== Protein content of laser-microdissected glomeruli from human kidney transplant biopsies [1-310 of 931] ==

Glomeruli were cut by laser microdissection from formalin-fixed, paraffin-embedded biopsies of transplanted human kidneys. The biopsies came from grafts with antibody-mediated rejection, in which donor-specific antibodies injure the capillary endothelium, and from stable grafts without rejection. The samples are pooled here across these conditions, so the list describes the glomerulus in general rather than any one disease state.

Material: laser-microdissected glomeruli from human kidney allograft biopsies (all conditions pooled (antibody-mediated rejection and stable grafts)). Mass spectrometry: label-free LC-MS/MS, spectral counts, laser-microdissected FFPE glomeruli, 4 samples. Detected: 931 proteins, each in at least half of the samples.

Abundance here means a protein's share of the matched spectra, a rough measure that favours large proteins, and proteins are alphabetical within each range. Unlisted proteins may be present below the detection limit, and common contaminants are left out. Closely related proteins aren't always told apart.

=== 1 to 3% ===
ACTB (Actin, cytoplasmic 1); ACTN4 (Alpha-actinin-4); ALB (Albumin); COL6A3 (Collagen alpha-3(VI) chain); FLNA (Filamin-A); FN1 (Fibronectin); HSPG2 (Basement membrane-specific heparan sulfate proteoglycan core protein); LAMA5 (Laminin subunit alpha-5); LAMB2 (Laminin subunit beta-2); MYH9 (Myosin-9); TLN1 (Talin-1); VCL (Vinculin); VIM (Vimentin).

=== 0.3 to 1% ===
A2M (Alpha-2-macroglobulin); AGRN (Agrin); AHNAK (Neuroblast differentiation-associated protein AHNAK); ALDOB (Fructose-bisphosphate aldolase B); ANXA1 (Annexin A1); ANXA2 (Annexin A2); ANXA5 (Annexin A5); ANXA6 (Annexin A6); APOA1 (Apolipoprotein A-I); ATP5F1B (ATP synthase F(1) complex subunit beta, mitochondrial); BCAM (Basal cell adhesion molecule); C3 (Complement C3); CALD1 (Caldesmon); COL4A2 (Collagen alpha-2(IV) chain); COL6A1 (Collagen alpha-1(VI) chain); COL6A2 (Collagen alpha-2(VI) chain); DSP (Desmoplakin); EHD3 (EH domain-containing protein 3); ENO1 (Alpha-enolase); ENPEP (Glutamyl aminopeptidase); EZR (Ezrin); FBN1 (Fibrillin-1); FGA (Fibrinogen alpha chain).
FGB (Fibrinogen beta chain); FGG (Fibrinogen gamma chain); GAPDH (Glyceraldehyde-3-phosphate dehydrogenase); GSN (Gelsolin); HBA1 (Hemoglobin subunit alpha); HBB (Hemoglobin subunit beta); HSP90AA1 (Heat shock protein HSP 90-alpha); HSPA1A (Heat shock 70 kDa protein 1A); HSPA8 (Heat shock cognate 71 kDa protein); ITGB1 (Integrin beta-1); JUP (Junction plakoglobin); LAMC1 (Laminin subunit gamma-1); LMNA (Prelamin-A/C); MME (Neprilysin); MSN (Moesin); NES (Nestin); NID1 (Nidogen-1); PDLIM2 (PDZ and LIM domain protein 2); PGK1 (Phosphoglycerate kinase 1); PLEC (Plectin); PPIA (Peptidyl-prolyl cis-trans isomerase A); SERPINA1 (Alpha-1-antitrypsin); SPTAN1 (Spectrin alpha chain, non-erythrocytic 1).
SPTBN1 (Spectrin beta chain, non-erythrocytic 1); SYNPO (Synaptopodin); TF (Serotransferrin); TGFBI (Transforming growth factor-beta-induced protein ig-h3); TJP1 (Tight junction protein 1); TPI1 (Triosephosphate isomerase); TPM4 (Tropomyosin alpha-4 chain); TUBA1B (Tubulin alpha-1B chain); TUBB (Tubulin beta chain); UBA1 (Ubiquitin-like modifier-activating enzyme 1); VCP (Transitional endoplasmic reticulum ATPase); YWHAE (14-3-3 protein epsilon); YWHAZ (14-3-3 protein zeta/delta).

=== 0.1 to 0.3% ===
ABHD14B (Putative protein-lysine deacylase ABHD14B); ACO1 (Cytoplasmic aconitate hydratase); ACTA2 (Actin, aortic smooth muscle); ACTN1 (Alpha-actinin-1); ACTR3 (Actin-related protein 3); ACY1 (Aminoacylase-1); AKR1A1 (Aldo-keto reductase family 1 member A1); ALDH1A1 (Aldehyde dehydrogenase 1A1); ALDH6A1 (Methylmalonate-semialdehyde/malonate-semialdehyde dehydrogenase [acylating], mitochondrial); ALDH7A1 (Alpha-aminoadipic semialdehyde dehydrogenase); ALDOA (Fructose-bisphosphate aldolase A); ANXA7 (Annexin A7); APCS (Serum amyloid P-component); APOA4 (Apolipoprotein A-IV); APOE (Apolipoprotein E); ARF1 (ADP-ribosylation factor 1); ARF6 (ADP-ribosylation factor 6); ARHGDIA (Rho GDP-dissociation inhibitor 1); ASS1 (Argininosuccinate synthase); ATP5F1A (ATP synthase F(1) complex subunit alpha, mitochondrial); BHMT (Betaine--homocysteine S-methyltransferase 1); BLMH (Bleomycin hydrolase); C4B (Complement C4-B); CA1 (Carbonic anhydrase 1); CA2 (Carbonic anhydrase 2).
CALM1 (Calmodulin-1); CAPN1 (Calpain-1 catalytic subunit); CAPN2 (Calpain-2 catalytic subunit); CAPNS1 (Calpain small subunit 1); CAPZA2 (F-actin-capping protein subunit alpha-2); CAT (Catalase); CBR1 (Carbonyl reductase [NADPH] 1); CFL1 (Cofilin-1); CKB (Creatine kinase B-type); CLIC1 (Chloride intracellular channel protein 1); CLIC5 (Chloride intracellular channel protein 5); CLU (Clusterin); CNDP2 (Cytosolic non-specific dipeptidase); COL18A1 (Collagen alpha-1(XVIII) chain); COL4A1 (Collagen alpha-1(IV) chain); COL4A3 (Collagen alpha-3(IV) chain); COL4A4 (Collagen alpha-4(IV) chain); COTL1 (Coactosin-like protein); CR1 (Complement receptor type 1); CRYAB (Alpha-crystallin B chain); CSRP1 (Cysteine and glycine-rich protein 1); CTSD (Cathepsin D); DPYSL2 (Dihydropyrimidinase-related protein 2); DPYSL3 (Dihydropyrimidinase-related protein 3); EEF1A1 (Elongation factor 1-alpha 1).
EEF1G (Elongation factor 1-gamma); EEF2 (Elongation factor 2); EMILIN1 (EMILIN-1); F9 (Coagulation factor IX); FBLN1 (Fibulin-1); FBP1 (Fructose-1,6-bisphosphatase 1); FLNB (Filamin-B); GANAB (Neutral alpha-glucosidase AB); GATM (Glycine amidinotransferase, mitochondrial); GDI2 (Rab GDP dissociation inhibitor beta); GLUD1 (Glutamate dehydrogenase 1, mitochondrial); GOT2 (Aspartate aminotransferase, mitochondrial); GPI (Glucose-6-phosphate isomerase); GSTA1 (Glutathione S-transferase A1); GSTP1 (Glutathione S-transferase P); H2BC9 (Histone H2B type 1-H); H3C1 (Histone H3.1); H4C1 (Histone H4); HBD (Hemoglobin subunit delta); HLA-A (HLA class I histocompatibility antigen, A alpha chain); HLA-DRB1 (HLA class II histocompatibility antigen, DRB1 beta chain); HMGB1 (High mobility group protein B1); HNRNPA1 (Heterogeneous nuclear ribonucleoprotein A1); HNRNPA2B1 (Heterogeneous nuclear ribonucleoproteins A2/B1); HNRNPC (Heterogeneous nuclear ribonucleoproteins C1/C2).
HNRNPK (Heterogeneous nuclear ribonucleoprotein K); HP (Haptoglobin); HPX (Hemopexin); HSP90B1 (Endoplasmin); HSPA5 (Endoplasmic reticulum chaperone BiP); HSPB1 (Heat shock protein beta-1); HSPD1 (60 kDa heat shock protein, mitochondrial); ICAM1 (Intercellular adhesion molecule 1); IDH1 (Isocitrate dehydrogenase [NADP] cytoplasmic); IGHA1 (Immunoglobulin heavy constant alpha 1); IGHM (Immunoglobulin heavy constant mu); IGKC (Immunoglobulin kappa constant); ILK (Scaffold protein ILK); IQGAP1 (Ras GTPase-activating-like protein IQGAP1); IQGAP2 (Ras GTPase-activating-like protein IQGAP2); ITGA1 (Integrin alpha-1); ITGA3 (Integrin alpha-3); ITGAV (Integrin alpha-V); LAP3 (Cytosol aminopeptidase); LASP1 (LIM and SH3 domain protein 1); LDHA (L-lactate dehydrogenase A chain); LDHB (L-lactate dehydrogenase B chain); LGALS1 (Galectin-1); MAP4 (Microtubule-associated protein 4); MDH1 (Malate dehydrogenase, cytoplasmic).
MDH2 (Malate dehydrogenase, mitochondrial); MYL12A (Myosin regulatory light chain 12A); MYL6 (Myosin light polypeptide 6); MYO1C (Unconventional myosin-Ic); NEBL (Nebulette); NHERF1 (Na(+)/H(+) exchange regulatory cofactor NHE-RF1); NHERF2 (Na(+)/H(+) exchange regulatory cofactor NHE-RF2); NID2 (Nidogen-2); NME2 (Nucleoside diphosphate kinase B); NPHS1 (Nephrin); NPNT (Nephronectin); P0DOX5 (Immunoglobulin gamma-1 heavy chain); P4HB (Protein disulfide-isomerase); PALLD (Palladin); PARK7 (Parkinson disease protein 7); PARVA (Alpha-parvin); PCBP1 (Poly(rC)-binding protein 1); PDCD6IP (Programmed cell death 6-interacting protein); PDIA3 (Protein disulfide-isomerase A3); PDLIM1 (PDZ and LIM domain protein 1); PDLIM5 (PDZ and LIM domain protein 5); PEBP1 (Phosphatidylethanolamine-binding protein 1); PFN1 (Profilin-1); PGAM1 (Phosphoglycerate mutase 1); PGD (6-phosphogluconate dehydrogenase, decarboxylating).
PGM2 (Phosphopentomutase); PKM (Pyruvate kinase PKM); PLS3 (Plastin-3); PODXL (Podocalyxin); PPIB (Peptidyl-prolyl cis-trans isomerase B); PRDX1 (Peroxiredoxin-1); PRDX2 (Peroxiredoxin-2); PRDX6 (Peroxiredoxin-6); PRKCSH (Glucosidase 2 subunit beta); PSMA6 (Proteasome subunit alpha type-6); PTBP1 (Polypyrimidine tract-binding protein 1); RAB11B (Ras-related protein Rab-11B); RAB1A (Ras-related protein Rab-1A); RHOA (Transforming protein RhoA); RNH1 (Ribonuclease inhibitor); RPSA (Small ribosomal subunit protein uS2); RRAS (Ras-related protein R-Ras); RSU1 (Ras suppressor protein 1); SELENBP1 (Methanethiol oxidase); SEPTIN2 (Septin-2); SEPTIN7 (Septin-7); SERPINB1 (Leukocyte elastase inhibitor); SERPINC1 (Antithrombin-III); SFPQ (Splicing factor, proline- and glutamine-rich); SLC25A5 (ADP/ATP translocase 2).
TAGLN (Transgelin); TAGLN2 (Transgelin-2); TINAGL1 (Tubulointerstitial nephritis antigen-like); TNC (Tenascin); TNS1 (Tensin-1); TPPP3 (Tubulin polymerization-promoting protein family member 3); UBA52 (Ubiquitin-ribosomal protein eL40 fusion protein); VPS35 (Vacuolar protein sorting-associated protein 35); VTN (Vitronectin); WARS1 (Tryptophan--tRNA ligase, cytoplasmic); YWHAB (14-3-3 protein beta/alpha); YWHAG (14-3-3 protein gamma).

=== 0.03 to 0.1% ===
ACO2 (Aconitate hydratase, mitochondrial); AK1 (Adenylate kinase isoenzyme 1); ALDH2 (Aldehyde dehydrogenase, mitochondrial); ALDH4A1 (Delta-1-pyrroline-5-carboxylate dehydrogenase, mitochondrial); AMBP (Protein AMBP); ANXA4 (Annexin A4); CANX (Calnexin); CAP1 (Adenylyl cyclase-associated protein 1); CAPZB (F-actin-capping protein subunit beta); CFH (Complement factor H); CLIC4 (Chloride intracellular channel protein 4); CLTC (Clathrin heavy chain 1); CRIP2 (Cysteine-rich protein 2); CTTN (Src substrate cortactin); CYB5R3 (NADH-cytochrome b5 reductase 3); DBNL (Drebrin-like protein); DLST (Dihydrolipoyllysine-residue succinyltransferase component of 2-oxoglutarate dehydrogenase complex, mitochondrial); EHD4 (EH domain-containing protein 4); FABP5 (Fatty acid-binding protein 5); FHL2 (Four and a half LIM domains protein 2).
FSCN1 (Fascin); FTH1 (Ferritin heavy chain); FTL (Ferritin light chain); GC (Vitamin D-binding protein); GNB1 (Guanine nucleotide-binding protein G(I)/G(S)/G(T) subunit beta-1); GOT1 (Aspartate aminotransferase, cytoplasmic); GPX3 (Glutathione peroxidase 3); GSS (Glutathione synthetase); GSTO1 (Glutathione S-transferase omega-1); H2AC4 (Histone H2A type 1-B/E); HLA-B (HLA class I histocompatibility antigen, B alpha chain); HNRNPD (Heterogeneous nuclear ribonucleoprotein D0); HNRNPH1 (Heterogeneous nuclear ribonucleoprotein H); HNRNPR (Heterogeneous nuclear ribonucleoprotein R); HP1BP3 (Heterochromatin protein 1-binding protein 3); HSP90AB1 (Heat shock protein HSP 90-beta); HSPA12A (Heat shock 70 kDa protein 12A); HSPA9 (Stress-70 protein, mitochondrial); IDH2 (Isocitrate dehydrogenase [NADP], mitochondrial); ITGB3 (Integrin beta-3).
ITIH5 (Inter-alpha-trypsin inhibitor heavy chain H5); LGALS3BP (Galectin-3-binding protein); LGALS7 (Galectin-7); LUM (Lumican); LYZ (Lysozyme C); MYLK (Myosin light chain kinase, smooth muscle); NPEPPS (Puromycin-sensitive aminopeptidase); ORM1 (Alpha-1-acid glycoprotein 1); PABPC1 (Polyadenylate-binding protein 1); PCK2 (Phosphoenolpyruvate carboxykinase [GTP], mitochondrial); PEA15 (Astrocytic phosphoprotein PEA-15); PGLS (6-phosphogluconolactonase); PPP1CB (Serine/threonine-protein phosphatase PP1-beta catalytic subunit); PPP2R1A (Serine/threonine-protein phosphatase 2A 65 kDa regulatory subunit A alpha isoform); PSMA2 (Proteasome subunit alpha type-2); PSME1 (Proteasome activator complex subunit 1); QDPR (Dihydropteridine reductase); RAC1 (Ras-related C3 botulinum toxin substrate 1); RACK1 (Small ribosomal subunit protein RACK1); RAN (GTP-binding nuclear protein Ran).
RDX (Radixin); RPLP0 (Large ribosomal subunit protein uL10); RPS13 (Small ribosomal subunit protein uS15); RPS19 (Small ribosomal subunit protein eS19); RPS3 (Small ribosomal subunit protein uS3); RPS3A (Small ribosomal subunit protein eS1); SERPINA3 (Alpha-1-antichymotrypsin); SERPINB9 (Serpin B9); TKT (Transketolase); TNS2 (Tensin-2); TUBB2A (Tubulin beta-2A chain); TUBB4B (Tubulin beta-4B chain); VDAC2 (Non-selective voltage-gated ion channel VDAC2); YWHAH (14-3-3 protein eta); YWHAQ (14-3-3 protein theta); ZNF185 (Zinc finger protein 185).

Components of the glomerular basement membrane rank near the top: the laminin chains alpha-5, beta-2 and gamma-1, agrin, perlecan (HSPG2), nidogen-1 and type IV collagen. Podocyte proteins such as alpha-actinin-4, nestin and neprilysin (MME) also rank highly. Glomerular capillaries hold blood, which accounts for hemoglobin, albumin, transferrin and fibrinogen, and aldolase B points to some carryover from neighbouring tubules. Values are each protein's share of the total spectral signal, not absolute amounts. Each biopsy was analysed in duplicate, so the replicates include repeat measurements of the same biopsies rather than separate individuals.